# PITRM1, pitrilysin metallopeptidase 1 in Equus caballus

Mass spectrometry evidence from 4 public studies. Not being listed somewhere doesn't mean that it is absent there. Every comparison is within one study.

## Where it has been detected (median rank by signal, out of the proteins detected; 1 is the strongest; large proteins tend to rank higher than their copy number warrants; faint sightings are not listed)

• myofibroblasts	#1200 of 3200 (1 study)
• left ventricle	#1800 of 3600 (2 studies, 1300 to 2300)
• left atrium	#1700 of 3100 (3 studies, 1100 to 2400)
• right atrium	#2300 of 3900 (2 studies, 1600 to 3000)
• right ventricle	#2600 of 4600 (1 study)